Title: EGM_03877 (GOLD domain-containing protein) in Macaca fascicularis [G7PJ94]

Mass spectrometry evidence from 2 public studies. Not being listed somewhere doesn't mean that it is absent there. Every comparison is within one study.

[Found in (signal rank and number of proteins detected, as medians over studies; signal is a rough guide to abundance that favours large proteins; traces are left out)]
liver; #1500 of 4300 (1 study)
cerebral cortex; #2100 of 5300 (1 study)
spinal cord; #2400 of 5200 (1 study)